Mus musculus Pias1, E3 SUMO-protein ligase PIAS1

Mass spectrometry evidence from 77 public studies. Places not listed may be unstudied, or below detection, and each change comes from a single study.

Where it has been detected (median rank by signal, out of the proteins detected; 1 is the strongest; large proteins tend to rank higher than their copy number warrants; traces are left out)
- activated CD4+ T cells — no. 2400 of 4800 (1 study)
- CD4+ T cells — no. 3400 of 7100 (5 studies, 3000 to 3900)
- immortalized bone marrow-derived macrophages — no. 3000 of 5100 (1 study)
- MutuDC cells — no. 3400 of 6400 (1 study)
- marginal zone B cells — no. 2900 of 4900 (1 study)
- preMegE bone marrow progenitors — no. 2700 of 4200 (1 study)
- splenic marginal zone B cells — no. 2900 of 4900 (1 study)
- lung adenocarcinoma cells — no. 3200 of 5500 (1 study)
- microglia — no. 3700 of 7000 (3 studies, 3400 to 3700)
- retina — no. 3900 of 7500 (2 studies)
- retinal progenitor cells — no. 3100 of 4700 (1 study)
- embryonic stem cells — no. 3200 of 4900 (3 studies, 2900 to 3600)
- activated B cells — no. 4100 of 7800 (2 studies, 3900 to 4200)
- B cells — no. 3900 of 6800 (2 studies, 3800 to 3900)
- CD8+ T cells — no. 3900 of 6800 (6 studies, 2800 to 5400)
- IMG microglial cells — no. 4300 of 8100 (1 study)
- embryonic cerebral cortex — no. 3500 of 5300 (1 study)
- ML-1 cells — no. 4100 of 7100 (1 study)
- spleen B cells — no. 3700 of 5900 (2 studies, 3600 to 3800)
- thymus — no. 4300 of 7900 (2 studies, 4200 to 4400)
- T cells — no. 4000 of 6800 (2 studies, 2900 to 5200)
- blood progenitor cells — no. 4500 of 8300 (1 study)
- embryo head — no. 4400 of 7400 (1 study)
- spinal cord macrophages — no. 4700 of 8400 (1 study)
- astrocytes — no. 4200 of 6800 (2 studies, 4100 to 4300)
- spleen — no. 4700 of 8300 (3 studies, 3600 to 4900)
- Th17 cells — no. 4100 of 6000 (1 study)
- cytotoxic T cells — no. 4300 of 6700 (4 studies, 4100 to 4700)
- splenic red pulp macrophages — no. 4300 of 6400 (1 study)
- somites — no. 4600 of 7500 (1 study)
- Th2 cells — no. 4600 of 7200 (1 study)
- glomeruli — no. 5500 of 9700 (1 study)
- lymph node T cells — no. 4800 of 7000 (1 study)
- hippocampal neurons — no. 5100 of 8000 (1 study)
- anterior presomitic mesoderm — no. 5000 of 7500 (1 study)
- embryonic fibroblasts — no. 5300 of 8300 (4 studies, 3400 to 5700)
- hepatoma cells — no. 5400 of 8600 (1 study)
- spinal cord stem cell cultures — no. 5200 of 7700 (1 study)
- primary neurons — no. 5700 of 9200 (1 study)
- fibroblasts — no. 5500 of 7900 (1 study)
- brain — no. 6400 of 9400 (1 study)
- kidney — no. 7300 of 11000 (1 study)
- liver — no. 7300 of 11000 (1 study)

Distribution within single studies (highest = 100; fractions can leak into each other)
- microglia 100, BV-2 cells 8, cultured microglia 6
- fractions of neural stem cells: nucleus 100, whole 71, cytosol 25

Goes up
- LPS plus dexamethasone vs LPS alone (24 h) [bone marrow-derived macrophages differentiated in vitro with M-CSF from C57BL/6J mice]: 1.5x (n=4)
- wild-type C. rodentium-attached cells (6 dpi) vs uninfected [EpCAM+ colonic epithelial cells sorted from distal colon of C57BL/6 mice]: 1.4x (n=3)
- Lonp1 siRNA knockdown (48 h) vs non-targeting siRNA [immortalized mouse embryonic fibroblasts]: quantified only in LONP1 KD (n=3)
- 24 h of epiblast-like cell induction vs untreated [mouse embryonic stem cells (E14TG2a) differentiated towards epiblast-like cells]: 1.9x (n=4)
- 48 h of epiblast-like cell induction vs untreated [mouse embryonic stem cells (E14TG2a) differentiated towards epiblast-like cells]: 2.1x (n=4)
- 72 h of epiblast-like cell induction vs untreated [mouse embryonic stem cells (E14TG2a) differentiated towards epiblast-like cells]: 2.4x (n=4)
- Ndufs4 knockout vs non-targeting control [allograft tumors of mouse melanoma cells grown in C57BL/6 mice]: 1.7x (n=4)

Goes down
- anti-CD40 + IL-4 (40 h) vs naive [B cells purified from lymph nodes of adult C57BL/6 mice]: 1.7x (n=3)
- anti-IgM + anti-CD40 + IL-4 (40 h) vs naive [B cells purified from lymph nodes of adult C57BL/6 mice]: 1.9x (n=3)
- anti-IgM + IL-4 (40 h) vs naive [B cells purified from lymph nodes of adult C57BL/6 mice]: 2x (n=3)
- 4 weeks vs 1 week of age [brain of C57BL/6J mice]: 1.8x (n=9)
- IL-4 vs untreated [cultured primary mouse mast cells]: 2.7x (n=4)
- IL-4 and IL-33 vs untreated [cultured primary mouse mast cells]: 1.9x (n=4)
- IgE, IL-4 and IL-33 vs untreated [cultured primary mouse mast cells]: 2x (n=4)
- LPS vs untreated, in ROSA control knockout cells [RAW264.7-Dox-Cas9 mouse macrophage cells with Cas9 induced by doxycycline]: 1.7x (n=3)

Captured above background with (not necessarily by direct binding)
- HA-IKZF1 wild-type pull-down vs control cells pull-down [anti-HA pull-downs from mouse B3 pre-B cells]: 30x (n=3)
- APEX2-CDK3 proximity labeling vs control AAV [biotin-phenol proximity-labeled streptavidin pull-downs from AAV-infected primary mouse cortical neurons]: quantified only in APEX2-CDK3 (n=3)
- PROX1 pull-down vs control IgG [anti-PROX1 and control IgG chromatin pull-downs from crosslinked nuclear extracts of liver of adult C57BL/6N mice]: quantified only in PROX1 (n=4)

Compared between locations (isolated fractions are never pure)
- nucleus vs cytosol [mouse neural stem cells]: 3.9x higher (n=4)

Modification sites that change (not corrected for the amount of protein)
- S466 and/or S467 phosphorylation (O88907): JAK2 V617F vs wild-type JAK2, both untreated [mouse Ba/F3 pro-B cells expressing JAK2]: 2.8x higher (n=4)
- S466 and/or S467 phosphorylation (O88907): ruxolitinib and EPO vs EPO alone, wild-type JAK2 [mouse Ba/F3 pro-B cells expressing JAK2]: 3.2x higher (n=4)
- S466 and/or S467 and/or S468 phosphorylation (O88907): Ybx1 shRNA knockdown vs non-targeting shRNA [mouse Ba/F3 pro-B cells expressing JAK2 V617F]: 1.6x higher (n=4)
- S468 phosphorylation (O88907): JAK2 V617F vs wild-type JAK2, both untreated [mouse Ba/F3 pro-B cells expressing JAK2]: 2.8x higher (n=4)
- S468 phosphorylation (O88907): ruxolitinib and EPO vs EPO alone, wild-type JAK2 [mouse Ba/F3 pro-B cells expressing JAK2]: 3.2x higher (n=4)
- S483 phosphorylation (O88907): ruxolitinib and EPO vs EPO alone, wild-type JAK2 [mouse Ba/F3 pro-B cells expressing JAK2]: 2.1x higher (n=4)
- S485 phosphorylation (O88907): JAK2 V617F vs wild-type JAK2, both untreated [mouse Ba/F3 pro-B cells expressing JAK2]: 2.3x higher (n=4)
- S485 phosphorylation (O88907): etoposide (0.5 µM, 4 h) vs untreated [mouse embryonic stem cells grown in SILAC medium]: 1.6x higher (n=2)
- S485 phosphorylation (O88907): 4OHT induction of cRAF-ErT2 (2 h) vs non-induced, both with DMSO [Erk1-knockout, Erk2-null mouse embryonic stem cells expressing analogue-sensitive Erk2 Q103A and inducible cRAF-ErT2]: 1.4x lower (n=3)
- S488 phosphorylation (UID112479): 1 Gy X-rays vs unirradiated, 5 min after irradiation [mouse IB10 embryonic stem cells]: 1.5x lower (n=6)
- S506 phosphorylation (O88907): EPO vs untreated, wild-type JAK2 [mouse Ba/F3 pro-B cells expressing JAK2]: 2.1x lower (n=4)
- S506 phosphorylation (O88907): ruxolitinib and EPO vs EPO alone, wild-type JAK2 [mouse Ba/F3 pro-B cells expressing JAK2]: 2x higher (n=4)
- T487 phosphorylation (O88907): ruxolitinib and EPO vs EPO alone, wild-type JAK2 [mouse Ba/F3 pro-B cells expressing JAK2]: 2.8x lower (n=4)